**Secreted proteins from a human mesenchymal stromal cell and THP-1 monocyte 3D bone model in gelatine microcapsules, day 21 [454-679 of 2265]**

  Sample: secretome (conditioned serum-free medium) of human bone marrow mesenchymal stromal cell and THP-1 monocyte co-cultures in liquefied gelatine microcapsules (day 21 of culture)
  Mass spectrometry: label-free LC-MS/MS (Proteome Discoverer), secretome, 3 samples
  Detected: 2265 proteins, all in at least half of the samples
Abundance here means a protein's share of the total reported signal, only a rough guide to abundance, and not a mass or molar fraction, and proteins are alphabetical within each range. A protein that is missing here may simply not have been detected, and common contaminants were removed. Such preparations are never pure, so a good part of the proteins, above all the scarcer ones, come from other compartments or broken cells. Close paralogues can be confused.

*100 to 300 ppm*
  ABI3BP Target of Nesh-SH3: known location: secreted
  ADSS2 Adenylosuccinate synthetase isozyme 2: known location: cytoplasm and mitochondrion
  ALYREF THO complex subunit 4: known location: nucleus and cytoplasm
  AP2B1 AP-2 complex subunit beta: known location: cell membrane and membrane
  ASS1 Argininosuccinate synthase: known location: cytoplasm and cytosol
  ATP1A1 Sodium/potassium-transporting ATPase subunit alpha-1: known location: cell membrane and basolateral cell membrane
  ATP5F1A ATP synthase F(1) complex subunit alpha, mitochondrial: known location: mitochondrion and cell membrane
  CNDP2 Cytosolic non-specific dipeptidase: known location: cytoplasm
  CNPY3 Protein canopy homolog 3: known location: endoplasmic reticulum
  CSTB Cystatin-B: known location: cytoplasm and nucleus
  DDX17 Probable ATP-dependent RNA helicase DDX17: known location: nucleus and nucleolus
  EFHD2 EF-hand domain-containing protein D2: known location: membrane raft
  EIF4B Eukaryotic translation initiation factor 4B
  EIF4G1 Eukaryotic translation initiation factor 4 gamma 1: known location: cytoplasm and nucleus
  EWSR1 RNA-binding protein EWS: known location: nucleus and cytoplasm
  FST Follistatin: known location: secreted and nucleus
  GARS1 Glycine--tRNA ligase: known location: cytoplasm and cell projection
  GOLM1 Golgi membrane protein 1: known location: Golgi
  GOT2 Aspartate aminotransferase, mitochondrial: known location: mitochondrion and cell membrane
  H2BC11 Histone H2B type 1-J: known location: nucleus and chromosome
  HCLS1 Hematopoietic lineage cell-specific protein: known location: membrane and cytoplasm
  HNRNPA3 Heterogeneous nuclear ribonucleoprotein A3: known location: nucleus
  HPRT1 Hypoxanthine-guanine phosphoribosyltransferase: known location: cytoplasm
  HSPA9 Stress-70 protein, mitochondrial: known location: mitochondrion and nucleus
  HTRA1 Serine protease HTRA1: known location: cell membrane and secreted
  ILF2 Interleukin enhancer-binding factor 2: known location: nucleus and nucleolus
  IMPA1 Inositol monophosphatase 1: known location: cytoplasm
  INHBA Inhibin beta A chain: known location: secreted
  ITGBL1 Integrin beta-like protein 1: known location: secreted
  LMAN2 Vesicular integral-membrane protein VIP36: known location: endoplasmic reticulum and Golgi
  LRRFIP1 Leucine-rich repeat flightless-interacting protein 1: known location: nucleus and cytoplasm
  MACF1 Microtubule-actin cross-linking factor 1, isoforms 1/2/3/4/5: known location: cytoplasm and cytoskeleton
  MAP4 Microtubule-associated protein 4: known location: cytoplasm and cytoskeleton
  OLFML3 Olfactomedin-like protein 3: known location: secreted
  PAK2 Serine/threonine-protein kinase PAK 2: known location: cytoplasm and nucleus
  PCBP1 Poly(rC)-binding protein 1: known location: nucleus and cytoplasm
  PITPNB Phosphatidylinositol transfer protein beta isoform: known location: Golgi and endoplasmic reticulum
  PRKAR2A cAMP-dependent protein kinase type II-alpha regulatory subunit: known location: cytoplasm and cell membrane
  PSAT1 Phosphoserine aminotransferase
  PSMB3 Proteasome subunit beta type-3: known location: cytoplasm and nucleus
  PSMB6 Proteasome subunit beta type-6: known location: cytoplasm and nucleus
  PSMB9 Proteasome subunit beta type-9: known location: cytoplasm and nucleus
  PTPRC Receptor-type tyrosine-protein phosphatase C: known location: cell membrane and membrane raft
  PXDN Peroxidasin homolog: known location: secreted and extracellular space
  RAB1A Ras-related protein Rab-1A: known location: Golgi and endoplasmic reticulum
  RBBP7 Histone-binding protein RBBP7: known location: nucleus
  RCN3 Reticulocalbin-3: known location: endoplasmic reticulum
  RHOA Transforming protein RhoA: known location: cell membrane and cytoplasm
  RPL5 Large ribosomal subunit protein uL18: known location: cytoplasm and nucleus
  RPS3A Small ribosomal subunit protein eS1: known location: cytoplasm and nucleus
  RPS9 Small ribosomal subunit protein uS4: known location: cytoplasm and nucleus
  RTN4 Reticulon-4: known location: endoplasmic reticulum and cell membrane
  SDF4 45 kDa calcium-binding protein: known location: Golgi and cytoplasm
  SEMA7A Semaphorin-7A: known location: cell membrane
  SEPTIN11 Septin-11: known location: cytoplasm and cytoskeleton
  SERPING1 Plasma protease C1 inhibitor: known location: secreted
  SERPINH1 Serpin H1: known location: endoplasmic reticulum
  SF3B1 Splicing factor 3B subunit 1: known location: nucleus
  SF3B3 Splicing factor 3B subunit 3: known location: nucleus
  SH3BGRL3 SH3 domain-binding glutamic acid-rich-like protein 3: known location: cytoplasm and cytosol
  SNRPD2 Small nuclear ribonucleoprotein Sm D2: known location: cytoplasm and cytosol
  SWAP70 Switch-associated protein 70: known location: cytoplasm and cell membrane
  TMPO Lamina-associated polypeptide 2, isoforms beta/gamma: known location: nucleus and cytoplasm
  TWF2 Twinfilin-2: known location: cytoplasm and cytoskeleton
  TXNRD1 Thioredoxin reductase 1, cytoplasmic: known location: cytoplasm and nucleus
  USP14 Ubiquitin carboxyl-terminal hydrolase 14: known location: cytoplasm and cell membrane
  WARS1 Tryptophan--tRNA ligase, cytoplasmic: known location: cytoplasm

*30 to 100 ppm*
  ADPRS ADP-ribosylhydrolase ARH3: known location: nucleus and cytoplasm
  AHCY Adenosylhomocysteinase: known location: cytoplasm and melanosome
  AIFM1 Apoptosis-inducing factor 1, mitochondrial: known location: mitochondrion and cytoplasm
  AIMP1 Aminoacyl tRNA synthase complex-interacting multifunctional protein 1: known location: nucleus and cytoplasm
  ALDH9A1 4-trimethylaminobutyraldehyde dehydrogenase: known location: cytoplasm and cytosol
  AP1M1 AP-1 complex subunit mu-1: known location: Golgi and cytoplasmic vesicle
  ARHGAP1 Rho GTPase-activating protein 1: known location: cytoplasm
  ASAH1 Acid ceramidase: known location: lysosome and secreted
  ATIC Bifunctional purine biosynthesis protein ATIC: known location: cytoplasm and cytosol
  ATP6V1B2 V-type proton ATPase subunit B, brain isoform: known location: apical cell membrane and melanosome
  BCLAF1 Bcl-2-associated transcription factor 1: known location: cytoplasm and nucleus
  BLMH Bleomycin hydrolase: known location: cytoplasm and cytoplasmic granule
  BPNT1 3'(2'),5'-bisphosphate nucleotidase 1
  BSG Basigin: known location: melanosome and cell membrane
  C4A Complement C4-A: known location: secreted and synapse
  CAB39 Calcium-binding protein 39: known location: cytoplasm
  CAND1 Cullin-associated NEDD8-dissociated protein 1: known location: cytoplasm and nucleus
  CAST Calpastatin
  CBX5 Chromobox protein homolog 5: known location: nucleus and chromosome
  CCT4 T-complex protein 1 subunit delta: known location: cytoplasm and melanosome
  CCT7 T-complex protein 1 subunit eta: known location: cytoplasm
  CD109 CD109 antigen: known location: cell membrane
  CD14 Monocyte differentiation antigen CD14: known location: cell membrane and secreted
  CD59 CD59 glycoprotein: known location: cell membrane and secreted
  CDK6 Cyclin-dependent kinase 6: known location: cytoplasm and nucleus
  CDV3 Protein CDV3 homolog: known location: cytoplasm
  CFB Complement factor B: known location: secreted and cell surface
  CKAP4 Cytoskeleton-associated protein 4: known location: endoplasmic reticulum and cell membrane
  CKB Creatine kinase B-type: known location: cytoplasm and cytosol
  CLINT1 Clathrin interactor 1: known location: cytoplasm and perinuclear region
  CMPK1 UMP-CMP kinase: known location: nucleus and cytoplasm
  COL4A2 Collagen alpha-2(IV) chain: known location: secreted and extracellular space
  COPB2 Coatomer subunit beta': known location: cytoplasm and cytosol
  COPG1 Coatomer subunit gamma-1: known location: cytoplasm and Golgi
  CORO1B Coronin-1B: known location: cytoplasm and cytoskeleton
  CTPS1 CTP synthase 1: known location: cytoplasm and cytosol
  DARS1 Aspartate--tRNA ligase, cytoplasmic: known location: cytoplasm and cytosol
  DCPS m7GpppX diphosphatase: known location: cytoplasm and nucleus
  DHX9 ATP-dependent RNA helicase A: known location: nucleus and nucleoplasm
  DLD Dihydrolipoyl dehydrogenase, mitochondrial: known location: mitochondrion and nucleus
  DNAJB11 DnaJ homolog subfamily B member 11: known location: endoplasmic reticulum
  DPP7 Dipeptidyl peptidase 2: known location: lysosome and cytoplasmic vesicle
  DSTN Destrin
  DYNC1H1 Cytoplasmic dynein 1 heavy chain 1: known location: cytoplasm and cytoskeleton
  EFEMP2 EGF-containing fibulin-like extracellular matrix protein 2: known location: secreted and extracellular space
  EIF3G Eukaryotic translation initiation factor 3 subunit G: known location: cytoplasm and nucleus
  EIF3J Eukaryotic translation initiation factor 3 subunit J: known location: cytoplasm
  ENSA Alpha-endosulfine: known location: cytoplasm
  ENSEMBL:ENSBTAP00000031360 (Bos taurus) 55 kDa protein
  ERO1A ERO1-like protein alpha: known location: endoplasmic reticulum and Golgi
  ERP44 Endoplasmic reticulum resident protein 44: known location: endoplasmic reticulum
  ETF1 Eukaryotic peptide chain release factor subunit 1: known location: cytoplasm
  F10 Coagulation factor X: known location: secreted
  F11 Coagulation factor XI: known location: secreted
  F9 Coagulation factor IX: known location: secreted
  FAH Fumarylacetoacetase
  FH Fumarate hydratase, mitochondrial: known location: mitochondrion and cytoplasm
  FKBP10 Peptidyl-prolyl cis-trans isomerase FKBP10: known location: endoplasmic reticulum
  FKBP3 Peptidyl-prolyl cis-trans isomerase FKBP3: known location: nucleus
  FUBP1 Far upstream element-binding protein 1: known location: nucleus
  GGCT Gamma-glutamylcyclotransferase
  GMFG Glia maturation factor gamma
  GNAI2 Guanine nucleotide-binding protein G(i) subunit alpha-2: known location: cytoplasm and cytoskeleton
  GNPDA1 Glucosamine-6-phosphate deaminase 1: known location: cytoplasm
  GPNMB Transmembrane glycoprotein NMB: known location: cell membrane and melanosome membrane
  GREM1 Gremlin-1: known location: secreted
  H2AC21 Histone H2A type 2-B: known location: nucleus and chromosome
  HEBP1 Heme-binding protein 1: known location: cytoplasm
  HEBP2 Heme-binding protein 2: known location: cytoplasm and mitochondrion
  HLA-A HLA class I histocompatibility antigen, A alpha chain: known location: cell membrane and endoplasmic reticulum
  HNRNPAB Heterogeneous nuclear ribonucleoprotein A/B: known location: nucleus and cytoplasm
  HNRNPH1 Heterogeneous nuclear ribonucleoprotein H: known location: nucleus and nucleoplasm
  HNRNPL Heterogeneous nuclear ribonucleoprotein L: known location: nucleus and nucleoplasm
  HSPE1 10 kDa heat shock protein, mitochondrial: known location: mitochondrion
  IMMT MICOS complex subunit MIC60: known location: mitochondrion
  KARS1 Lysine--tRNA ligase: known location: cytoplasm and cytosol
  KHDRBS1 KH domain-containing, RNA-binding, signal transduction-associated protein 1: known location: nucleus and cytoplasm
  LACTB2 Endoribonuclease LACTB2: known location: mitochondrion
  LRPAP1 Alpha-2-macroglobulin receptor-associated protein: known location: rough endoplasmic reticulum lumen and endoplasmic reticulum
  LRRC59 Leucine-rich repeat-containing protein 59: known location: microsome membrane and endoplasmic reticulum
  LZIC Protein LZIC
  MAPRE1 Microtubule-associated protein RP/EB family member 1: known location: cytoplasm and cytoskeleton
  MAT2A S-adenosylmethionine synthase isoform type-2
  MCM3 DNA replication licensing factor MCM3: known location: nucleus and chromosome
  MST1 Hepatocyte growth factor-like protein: known location: secreted
  NAPA Alpha-soluble NSF attachment protein: known location: cell membrane
  NEB Nebulin: known location: cytoplasm and myofibril
  NRDC Nardilysin: known location: mitochondrion and cell projection
  NUMA1 Nuclear mitotic apparatus protein 1: known location: nucleus and nucleoplasm
  OTUB1 Ubiquitin thioesterase OTUB1: known location: cytoplasm
  P3H1 Prolyl 3-hydroxylase 1: known location: endoplasmic reticulum and secreted
  P4HA1 Prolyl 4-hydroxylase subunit alpha-1: known location: endoplasmic reticulum
  PCNA Proliferating cell nuclear antigen: known location: nucleus
  PDAP1 28 kDa heat- and acid-stable phosphoprotein
  PDCD5 Programmed cell death protein 5
  PGM1 Phosphoglucomutase-1: known location: cytoplasm
  PIR Pirin: known location: nucleus and cytoplasm
  PLBD2 Putative phospholipase B-like 2: known location: lysosome
  PLOD1 Procollagen-lysine,2-oxoglutarate 5-dioxygenase 1: known location: rough endoplasmic reticulum membrane
  PLOD3 Multifunctional procollagen lysine hydroxylase and glycosyltransferase LH3: known location: rough endoplasmic reticulum and endoplasmic reticulum
  PPIE Peptidyl-prolyl cis-trans isomerase E: known location: nucleus
  PPIF Peptidyl-prolyl cis-trans isomerase F, mitochondrial: known location: mitochondrion
  PPP1R7 Protein phosphatase 1 regulatory subunit 7: known location: nucleus
  PRCP Lysosomal Pro-X carboxypeptidase: known location: lysosome
  PRDX4 Peroxiredoxin-4: known location: cytoplasm and endoplasmic reticulum
  PRKDC DNA-dependent protein kinase catalytic subunit: known location: nucleus and nucleolus
  PRMT1 Protein arginine N-methyltransferase 1: known location: nucleus and nucleoplasm
  PSMB10 Proteasome subunit beta type-10: known location: cytoplasm and nucleus
  PSMB2 Proteasome subunit beta type-2: known location: cytoplasm and nucleus
  QPRT Nicotinate-nucleotide pyrophosphorylase [carboxylating]
  RAB11B Ras-related protein Rab-11B: known location: recycling endosome membrane and cytoplasmic vesicle
  RAB7A Ras-related protein Rab-7a: known location: cytoplasmic vesicle and phagosome membrane
  RANBP1 Ran-specific GTPase-activating protein
  RBM8A RNA-binding protein 8A: known location: nucleus and cytoplasm
  RPL12 Large ribosomal subunit protein uL11: known location: cytoplasm
  RPL13 Large ribosomal subunit protein eL13: known location: cytoplasm
  RPL17 Large ribosomal subunit protein uL22: known location: cytoplasm
  RPL18 Large ribosomal subunit protein eL18: known location: cytoplasm and cytosol
  RPL4 Large ribosomal subunit protein uL4: known location: cytoplasm
  RPL6 Large ribosomal subunit protein eL6: known location: cytoplasm and cytosol
  RPS12 Small ribosomal subunit protein eS12: known location: cytoplasm and nucleus
  RPS16 Small ribosomal subunit protein uS9: known location: cytoplasm and nucleus
  RPS19 Small ribosomal subunit protein eS19: known location: cytoplasm and nucleus
  RPS28 Small ribosomal subunit protein eS28: known location: cytoplasm and cytosol
  RPS4X Small ribosomal subunit protein eS4, X isoform: known location: cytoplasm and nucleus
  RPS8 Small ribosomal subunit protein eS8: known location: cytoplasm and membrane
  RSU1 Ras suppressor protein 1
  S100A8 Protein S100-A8: known location: secreted and cytoplasm
  SAFB Scaffold attachment factor B1: known location: nucleus
  SEPTIN7 Septin-7: known location: cytoplasm and chromosome
  SERPINB10 Serpin B10: known location: nucleus and cytoplasm
  SERPINB6 Serpin B6: known location: cytoplasm
  SF3A1 Splicing factor 3A subunit 1: known location: nucleus
  SMC3 Structural maintenance of chromosomes protein 3: known location: nucleus and chromosome
  SNRPA U1 small nuclear ribonucleoprotein A: known location: nucleus
  SNRPD3 Small nuclear ribonucleoprotein Sm D3: known location: cytoplasm and cytosol
  SPOCK1 Testican-1: known location: secreted and extracellular space
  STAT1 Signal transducer and activator of transcription 1-alpha/beta: known location: cytoplasm and nucleus
  SUMO3 Small ubiquitin-related modifier 3: known location: cytoplasm and nucleus
  TAF15 TATA-binding protein-associated factor 2N: known location: nucleus and cytoplasm
  TAGLN2 Transgelin-2
  TFG Protein TFG: known location: endoplasmic reticulum
  THOP1 Thimet oligopeptidase: known location: cytoplasm
  TIMP3 Metalloproteinase inhibitor 3: known location: secreted and extracellular space
  TIPRL TIP41-like protein: known location: cytoplasm
  TMA7 Translation machinery-associated protein 7
  TPR Nucleoprotein TPR: known location: nucleus and nuclear pore complex
  TXNL1 Thioredoxin-like protein 1: known location: cytoplasm and nucleus
  U2AF2 Splicing factor U2AF 65 kDa subunit: known location: nucleus
  UBA2 SUMO-activating enzyme subunit 2: known location: cytoplasm and nucleus
  UBE2K Ubiquitin-conjugating enzyme E2 K: known location: cytoplasm
  UCHL3 Ubiquitin carboxyl-terminal hydrolase isozyme L3: known location: cytoplasm
  VAPA Vesicle-associated membrane protein-associated protein A: known location: endoplasmic reticulum and cell membrane
  VASP Vasodilator-stimulated phosphoprotein: known location: cytoplasm and cytoskeleton
  VAT1 Synaptic vesicle membrane protein VAT-1 homolog: known location: cytoplasm and mitochondrion
  VBP1 Prefoldin subunit 3: known location: cytoplasm and nucleus
  VCAM1 Vascular cell adhesion protein 1: known location: cell membrane and secreted
  VNN1 Pantetheinase: known location: cell membrane
  YWHAH 14-3-3 protein eta